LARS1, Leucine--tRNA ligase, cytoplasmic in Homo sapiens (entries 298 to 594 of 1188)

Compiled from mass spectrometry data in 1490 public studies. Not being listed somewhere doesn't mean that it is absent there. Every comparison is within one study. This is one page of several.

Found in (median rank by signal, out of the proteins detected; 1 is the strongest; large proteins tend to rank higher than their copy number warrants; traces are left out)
BJ-5ta cells  rank 590 of 6400 (1 study)
pluripotent stem cells  rank 550 of 5600 (1 study)
A549 cells (Homo sapiens with Influenza A virus)  rank 620 of 7100 (4 studies, 330 to 720)
NIH:OVCAR-3 cells  rank 520 of 4900 (1 study)
WM-266-4 cells  rank 370 of 2500 (1 study)
MM.1S cells  rank 560 of 5600 (8 studies, middle half 370 to 700)
BT12 cells  rank 360 of 2400 (1 study)
neural stem cells  rank 680 of 8400 (2 studies, 610 to 760)
trophectoderm-like cells  rank 700 of 8600 (1 study)
HT-29 cells  rank 630 of 7100 (6 studies, 180 to 1000)
HUVEC  rank 580 of 6000 (7 studies, 260 to 830)
RH36 cells  rank 490 of 4300 (1 study)
NCI-H1650 cells  rank 440 of 3300 (1 study)
THP-1 cells  rank 500 of 4400 (20 studies, middle half 370 to 640)
cortical organoids  rank 530 of 4800 (5 studies, 270 to 740)
tonsil  rank 540 of 5000 (1 study)
cholangiocytes  rank 660 of 7500 (1 study)
SiHa cells (Homo sapiens with Human papillomavirus type 16)  rank 480 of 3900 (1 study)
HPNE cells  rank 540 of 4900 (1 study)
LN-229 cells  rank 410 of 2900 (1 study)
kidney tubulointerstitium  rank 640 of 6800 (1 study)
astrocytes  rank 490 of 4000 (3 studies, 470 to 780)
Hs 766T cells  rank 380 of 2400 (2 studies, 370 to 380)
brain endothelial cells  rank 710 of 8500 (1 study)
LM3 cells  rank 560 of 5300 (1 study)
medulloblastoma  rank 680 of 7700 (2 studies, 510 to 860)
aortic endothelial cells  rank 610 of 6100 (2 studies, 480 to 740)
iPSC-derived podocytes  rank 450 of 3400 (1 study)
SET-2 cells  rank 600 of 5900 (1 study)
intestine  rank 400 of 2600 (1 study)
HFF cells infected with parasites (Toxoplasma gondii with Homo sapiens)  rank 500 of 4000 (1 study)
OPM-2 cells  rank 700 of 8100 (1 study)
LOUCY cells  rank 470 of 3600 (1 study)
bone marrow reticulocytes  rank 330 of 1700 (1 study)
umbilical vein endothelial cells  rank 500 of 4100 (6 studies, 280 to 910)
SW480 cells  rank 630 of 6500 (9 studies, middle half 440 to 840)
glioblastoma stem cells  rank 430 of 2900 (2 studies, 330 to 530)
valve interstitial cells  rank 690 of 7600 (1 study)
LS174T cells  rank 550 of 4700 (2 studies, 440 to 650)
H1792 cells  rank 430 of 2900 (1 study)
stem cell-derived cardiomyocyte aggregates  rank 500 of 4000 (1 study)
granulosa cells  rank 500 of 4000 (4 studies, 260 to 870)
AML blasts  rank 610 of 5800 (2 studies, 500 to 720)
iPSC-derived endothelial cells  rank 660 of 6700 (1 study)
HepAD38 cells  rank 530 of 4400 (1 study)
pancreas  rank 480 of 3600 (6 studies, 330 to 1700)
fibroblasts  rank 610 of 5700 (6 studies, 170 to 1200)
HFF-1 cells (Homo sapiens with Human betaherpesvirus 5)  rank 580 of 5100 (1 study)
aortic smooth muscle cells  rank 590 of 5300 (1 study)
ES-2 cells  rank 560 of 4800 (1 study)
astrocytes (Homo sapiens with Severe acute respiratory syndrome coronavirus 2)  rank 620 of 5600 (1 study)
exocrine pancreas  rank 630 of 5800 (2 studies, 520 to 740)
SK-N-BE(2)-C cells  rank 570 of 4700 (1 study)
trophectoderm stem cells  rank 460 of 3000 (1 study)
CHP-212 cells  rank 370 of 1900 (1 study)
cartilage chondrocytes  rank 470 of 3100 (1 study)
C1R cells  rank 400 of 2200 (1 study)
Calu-3 cells (Homo sapiens with Severe acute respiratory syndrome coronavirus 2)  rank 730 of 7400 (4 studies, 160 to 860)
Ishikawa cells  rank 620 of 5400 (2 studies, 500 to 740)
skeletal muscle myotubes  rank 500 of 3400 (2 studies, 180 to 810)
KARPAS-45 cells  rank 490 of 3400 (1 study)
SW48 cells  rank 500 of 3400 (1 study)
QH cells  rank 510 of 3500 (1 study)
cytotrophoblast progenitor cells  rank 460 of 2900 (1 study)
LPS141 cells  rank 700 of 6600 (1 study)
HCC1937 cells  rank 550 of 4100 (1 study)
ERα-CALUX cells  rank 600 of 4700 (1 study)
astrocytes (Homo sapiens with Human immunodeficiency virus 1 with Severe acute respiratory syndrome coronavirus 2)  rank 650 of 5600 (1 study)
myospheres  rank 430 of 2500 (1 study)
KG-1a cells  rank 680 of 6000 (1 study)
myoblasts  rank 450 of 2700 (2 studies, 310 to 600)
MCF10A cells  rank 510 of 3400 (11 studies, middle half 320 to 740)
SD-1 cells  rank 660 of 5700 (1 study)
podocytes  rank 450 of 2700 (2 studies, 320 to 580)
ovarian tumor  rank 750 of 7300 (3 studies, 740 to 1000)
OCI cells  rank 470 of 2900 (1 study)
mammary xenograft tumor (Homo sapiens with Mus musculus)  rank 800 of 8100 (1 study)
nasal epithelium ALI culture  rank 580 of 4300 (1 study)
triple-negative breast cancer cells  rank 420 of 2300 (1 study)
RPTEC/TERT1 cells  rank 510 of 3300 (2 studies, 450 to 570)
bone marrow mesenchymal stromal cells  rank 620 of 4800 (2 studies, 300 to 940)
A2780 cells  rank 700 of 6100 (4 studies, 520 to 880)
peripheral blood leukemia cells  rank 670 of 5600 (3 studies, 640 to 730)
lung endothelial cells  rank 820 of 8500 (1 study)
nasal epithelium ALI culture (Homo sapiens with Severe acute respiratory syndrome coronavirus 2)  rank 590 of 4300 (1 study)
T24 cells  rank 590 of 4400 (4 studies, 210 to 1500)
BT-474 cells  rank 690 of 5800 (4 studies, 200 to 930)
A1847 cells  rank 600 of 4400 (1 study)
OE33 cells  rank 610 of 4600 (2 studies, 570 to 640)
HSB-2 cells  rank 520 of 3300 (1 study)
iPSC-derived cardiomyocyte differentiation culture  rank 600 of 4400 (1 study)
HPAC cells  rank 450 of 2400 (3 studies, 310 to 620)
kidney endothelial cells  rank 840 of 8500 (1 study)
HFE cells  rank 370 of 1700 (1 study)
KURAMOCHI cells  rank 650 of 5100 (1 study)
skin fibroblasts  rank 580 of 3900 (10 studies, middle half 520 to 750)
olfactory neuroepithelial cells  rank 500 of 2900 (1 study)
iPSC-derived astrocytes  rank 760 of 6800 (4 studies, 560 to 940)
MNT-1 cells  rank 700 of 5800 (2 studies, 520 to 880)
BT-20 cells  rank 720 of 6000 (2 studies, 610 to 820)
SW620 cells  rank 660 of 5000 (6 studies, 380 to 1000)
iPSC-derived midbrain progenitor cells  rank 760 of 6700 (1 study)
ALL-SIL cells  rank 540 of 3300 (1 study)
iPSC-derived cardiomyocytes  rank 640 of 4600 (8 studies, middle half 580 to 740)
Calu-3 cells  rank 810 of 7400 (2 studies, 800 to 820)
MelJuSo cells  rank 670 of 5000 (2 studies, 280 to 1100)
AML cells  rank 720 of 5800 (4 studies, 53 to 1100)
liver endothelial cells  rank 870 of 8400 (1 study)
BxPC-3 cells  rank 550 of 3300 (3 studies, 540 to 660)
carotid atherosclerotic plaque  rank 630 of 4400 (1 study)
BeWo b30 cells  rank 600 of 4000 (1 study)
H1688 cells  rank 450 of 2200 (1 study)
HMC3 cells  rank 860 of 8100 (2 studies, 300 to 1400)
HEL cells  rank 710 of 5500 (1 study)
foreskin fibroblasts  rank 530 of 3000 (3 studies, 200 to 1300)
ACHN cells  rank 560 of 3400 (1 study)
synovial membrane  rank 810 of 7000 (1 study)
neural progenitor cells  rank 610 of 4000 (6 studies, 360 to 1100)
HT-1080 cells  rank 690 of 5000 (5 studies, 160 to 1300)
AMO-1 cells  rank 610 of 3900 (2 studies, 390 to 830)
QBI-293 cells  rank 810 of 7000 (1 study)
A431/CCKBR cells  rank 580 of 3500 (1 study)
medulloblastoma tumor  rank 890 of 8300 (1 study)
pancreatic islets  rank 670 of 4700 (3 studies, 420 to 780)
trophoblast stem cells  rank 710 of 5200 (2 studies, 350 to 1100)
SUIT-2.028 cells  rank 410 of 1700 (1 study)
MKN cells  rank 470 of 2200 (1 study)
CHLA-266 cells  rank 520 of 2700 (1 study)
glioblastoma  rank 580 of 3400 (6 studies, 130 to 780)
pancreatic duct-like organoids  rank 650 of 4200 (1 study)
VL-17A cells  rank 780 of 6100 (1 study)
SK-MEL-239 cells  rank 680 of 4700 (1 study)
blood outgrowth endothelial cells  rank 920 of 8300 (1 study)
breast tumor  rank 640 of 4100 (7 studies, 520 to 1100)
hESC-derived organoids  rank 850 of 7200 (1 study)
SK-MEL-147 cells  rank 900 of 8000 (1 study)
RPE1 cells  rank 560 of 3000 (5 studies, 320 to 870)
ECRF24 cells  rank 580 of 3300 (1 study)
midbrain organoids  rank 660 of 4400 (2 studies, 440 to 890)
Caki-1 cells  rank 530 of 2800 (2 studies, 500 to 570)
neural stem cell spheroids  rank 520 of 2600 (1 study)
peripheral blood AML blasts  rank 750 of 5500 (1 study)
SK-N-SH cells (Homo sapiens with Japanese encephalitis virus)  rank 570 of 3200 (1 study)
IGROV1 cells  rank 730 of 5200 (1 study)
neuroepithelial stem cells  rank 580 of 3200 (1 study)
dentate gyrus  rank 710 of 4900 (1 study)
SK-N-SH cells (Homo sapiens with West Nile virus)  rank 580 of 3200 (1 study)
SNU-387 cells  rank 810 of 6300 (2 studies, 630 to 990)
SUP-T1 cells  rank 530 of 2700 (2 studies, 360 to 710)
SQ20B cells  rank 580 of 3200 (1 study)
cardiac endothelial cells  rank 950 of 8400 (1 study)
JHOC-5 cells  rank 860 of 6900 (2 studies, 840 to 880)
colon cancer cells  rank 810 of 6100 (1 study)
gingival fibroblasts (Homo sapiens with Human alphaherpesvirus 1)  rank 750 of 5200 (1 study)
MCF7 cells  rank 680 of 4200 (35 studies, middle half 530 to 890)
CD4+CCR6+ T cells  rank 730 of 5000 (1 study)
paraganglioma  rank 620 of 3500 (1 study)
premotor cortex  rank 640 of 3700 (1 study)
SUIT-2 cells  rank 500 of 2300 (2 studies, 440 to 560)
OMM2.3 cells  rank 600 of 3300 (1 study)
Huh7 cells  rank 880 of 7000 (12 studies, middle half 600 to 950)
H226 cells  rank 590 of 3100 (1 study)
differentiated neurons  rank 600 of 3200 (1 study)
myoblasts (Homo sapiens with Zika virus)  rank 610 of 3300 (1 study)
testis  rank 660 of 3900 (2 studies, 420 to 900)
THP-1 cells (Homo sapiens with Mycobacterium marinum)  rank 590 of 3100 (1 study)
NCI-H2030 cells  rank 800 of 5600 (2 studies, 600 to 1000)
BLM cells  rank 930 of 7700 (1 study)
H460 cells  rank 730 of 4800 (2 studies, 370 to 1100)
Panc-1 cells  rank 800 of 5600 (8 studies, middle half 500 to 1000)
naive T cells  rank 780 of 5400 (1 study)
iris  rank 560 of 2800 (1 study)
HPDE cells  rank 540 of 2500 (1 study)
Capan-2 cells  rank 530 of 2400 (3 studies, 420 to 680)
iPSC-derived neural stem cells (Homo sapiens with Zika virus)  rank 420 of 1500 (1 study)
endometrium  rank 680 of 4000 (1 study)
white matter  rank 680 of 4000 (2 studies, 600 to 770)
bone marrow stromal cells  rank 570 of 2800 (2 studies, 480 to 670)
bronchial epithelial cells (Homo sapiens with Severe acute respiratory syndrome-related coronavirus)  rank 800 of 5400 (1 study)
KYSE-270 cells  rank 980 of 8300 (1 study)
PL45 cells  rank 540 of 2500 (1 study)
glioblastoma tumor  rank 610 of 3100 (1 study)
peripheral blood leukocytes  rank 690 of 4100 (1 study)
MSTO-211H spheroids  rank 210 of 360 (1 study)
craniopharyngioma  rank 650 of 3600 (1 study)
bone marrow mesenchymal stem cells  rank 690 of 4000 (3 studies, 210 to 1100)
22Rv1 cells  rank 780 of 5100 (9 studies, middle half 470 to 1100)
honeycomb cyst airway  rank 650 of 3500 (1 study)
dental pulp stem cells  rank 730 of 4400 (1 study)
patient-derived glioblastoma cells  rank 700 of 4100 (1 study)
skin dermal-epidermal junction  rank 340 of 920 (1 study)
pluripotent stem cell-derived neurons  rank 700 of 4100 (1 study)
C-33 A cells  rank 410 of 1400 (1 study)
SK-BR-3 cells  rank 830 of 5600 (3 studies, 320 to 1100)
ovarian carcinoma  rank 740 of 4400 (1 study)
A375R cells  rank 840 of 5600 (1 study)
Caki-2 cells  rank 640 of 3300 (1 study)
pancreatic cancer cells  rank 890 of 6300 (3 studies, 330 to 1100)
MD55A3 cells  rank 990 of 7700 (1 study)
CaOV3 cells  rank 800 of 5000 (1 study)
HGEK-16 gingival keratinocytes (Homo sapiens with Aggregatibacter aphrophilus with Aggregatibacter actinomycetemcomitans)  rank 660 of 3300 (1 study)
bone marrow mesenchymal progenitor cells  rank 670 of 3500 (1 study)
hippocampal graft (Homo sapiens with Mus musculus)  rank 1000 of 7600 (1 study)
SU.86.86 cells  rank 1000 of 7900 (1 study)
SKOV3-IP1 cells  rank 920 of 6300 (1 study)
RCC4 cells  rank 920 of 6300 (1 study)
thymus  rank 640 of 3100 (1 study)
liver spheroids  rank 900 of 5900 (1 study)
SK-N-SH cells  rank 670 of 3300 (1 study)
skin-derived mast cells  rank 740 of 4100 (1 study)
HaCaT cells  rank 660 of 3200 (8 studies, middle half 560 to 880)
NCI-H292 cells  rank 530 of 2000 (1 study)
Caco-2 cells  rank 790 of 4500 (7 studies, 470 to 1600)
bronchial epithelial cells (Homo sapiens with Severe acute respiratory syndrome coronavirus 2)  rank 860 of 5400 (1 study)
KGN cells  rank 750 of 4100 (3 studies, 390 to 1100)
memory T cells  rank 880 of 5500 (1 study)
brown adipocytes  rank 650 of 3100 (1 study)
HGEK-16 gingival keratinocytes (Homo sapiens with Aggregatibacter aphrophilus)  rank 680 of 3300 (1 study)
liver metastasis  rank 990 of 7000 (1 study)
iPSC-derived dopaminergic neurons  rank 1100 of 8800 (1 study)
3D bone model  rank 690 of 3300 (1 study)
imBMEP-A cells  rank 710 of 3500 (1 study)
JSQ-3 cells  rank 680 of 3300 (1 study)
NCI-H1975 cells  rank 900 of 5500 (2 studies, 390 to 1400)
esophagus  rank 640 of 2800 (6 studies, 100 to 1400)
skin organoid epidermis  rank 1000 of 7100 (1 study)
iPSC-derived microglia  rank 980 of 6500 (3 studies, 350 to 1300)
lung tumor  rank 840 of 4700 (5 studies, 350 to 2200)
Huh7 xenograft tumor (Homo sapiens with Mus musculus)  rank 810 of 4400 (1 study)
IMR-90 cells  rank 1100 of 7500 (1 study)
CD4+ T cells  rank 880 of 5200 (4 studies, 650 to 1400)
mobilized peripheral blood CD34+ cells  rank 1100 of 8300 (1 study)
bone marrow-derived mesenchymal stromal cells  rank 310 of 650 (1 study)
Purkinje cells  rank 720 of 3400 (1 study)
OVCAR-8 cells  rank 960 of 6000 (3 studies, 190 to 1100)
MFM223 and MDA-MB-231 cells  rank 1000 of 6900 (1 study)
brainstem organoids  rank 680 of 3000 (1 study)
activated CD4+ T cells  rank 730 of 3400 (1 study)
AGS cells  rank 900 of 5300 (3 studies, 850 to 1200)
NCI-H23 cells  rank 910 of 5400 (2 studies, 660 to 1200)
HPAF-II cells  rank 640 of 2700 (3 studies, 520 to 830)
prostate cancer cells  rank 840 of 4500 (4 studies, 570 to 1100)
OV81.2 cells  rank 1100 of 7200 (1 study)
EGI-1 cells  rank 950 of 5800 (1 study)
oocytes  rank 550 of 1900 (1 study)
limbal epithelial stem cells  rank 800 of 4100 (1 study)
iPSC-derived neural stem cells  rank 480 of 1500 (1 study)
T cells  rank 770 of 3700 (7 studies, 390 to 1700)
OMM2.5 cells  rank 730 of 3400 (1 study)
BT40 cells  rank 860 of 4600 (1 study)
SNU-475 cells  rank 400 of 1000 (1 study)
cortical neurons  rank 580 of 2200 (1 study)
786-O cells  rank 550 of 1900 (2 studies, 490 to 610)
HGEK-16 gingival keratinocytes  rank 710 of 3100 (1 study)
Merkel cell carcinoma xenograft tumor (Homo sapiens with Mus musculus)  rank 1300 of 11000 (1 study)
breast cell lines  rank 620 of 2300 (1 study)
dermal fibroblasts  rank 940 of 5300 (10 studies, middle half 660 to 1300)
colorectal adenoma  rank 930 of 5200 (2 studies, 720 to 1100)
HGEK-16 gingival keratinocytes (Homo sapiens with Aggregatibacter actinomycetemcomitans)  rank 750 of 3300 (1 study)
CFPAC-1 cells  rank 610 of 2200 (2 studies, 600 to 620)
epidermis of skin equivalent  rank 790 of 3700 (1 study)
MDA-MB-415 cells  rank 840 of 4000 (1 study)
colon organoids  rank 760 of 3300 (3 studies, 150 to 1000)
metastatic pancreatic ductal adenocarcinoma tumor  rank 1100 of 7000 (1 study)
Hs68 cells  rank 450 of 1200 (1 study)
HCC827 cells  rank 890 of 4500 (2 studies, 480 to 1300)
pancreatic stellate cells  rank 700 of 2800 (2 studies, 610 to 780)
telencephalic organoids  rank 1000 of 5900 (1 study)
451Lu cells  rank 840 of 4000 (1 study)
A431 cells  rank 1100 of 6200 (4 studies, 840 to 1200)
WI-38 cells  rank 670 of 2500 (1 study)
BPH1 cells  rank 540 of 1600 (1 study)
iPSC-derived neural stem cells (Homo sapiens with Dengue virus)  rank 520 of 1500 (1 study)
conventional CD4+ T cells  rank 740 of 3000 (1 study)
macrophages  rank 810 of 3600 (2 studies, 700 to 930)
regulatory T cells  rank 760 of 3100 (1 study)
reticulocytes  rank 460 of 1200 (1 study)
colon mucosa  rank 830 of 3700 (4 studies, 660 to 1200)
heart left ventricle  rank 1000 of 5500 (3 studies, 530 to 1900)
bronchial epithelial cells  rank 830 of 3700 (3 studies, 700 to 900)
SK-OV-3 cells  rank 900 of 4400 (4 studies, 520 to 1400)
NUGC cells  rank 650 of 2200 (1 study)
LGG275 astrocytoma cells  rank 1000 of 5300 (1 study)
adipocytes  rank 840 of 3700 (2 studies, 170 to 1500)
H292 cells  rank 560 of 1700 (1 study)
LX-2 cells  rank 1200 of 7300 (2 studies, 880 to 1500)
breast  rank 710 of 2600 (5 studies, 570 to 1900)
circulating osteoprogenitor cells  rank 750 of 2900 (1 study)
brain organoids (Homo sapiens with Oropouche virus)  rank 1000 of 5200 (1 study)
RT-112 cells  rank 710 of 2600 (2 studies, 440 to 970)
VM-Cub-1 cells  rank 680 of 2400 (1 study)
intrahepatic cholangiocarcinoma cell lines  rank 720 of 2700 (1 study)
HepG2 cells  rank 1100 of 5800 (21 studies, middle half 650 to 1200)
VCaP cells  rank 1100 of 6300 (2 studies, 710 to 1500)
pancreatic β-like cell spheroids  rank 690 of 2400 (1 study)
SU-DIPGXIII cells  rank 720 of 2600 (1 study)
SiHa cells  rank 540 of 1400 (1 study)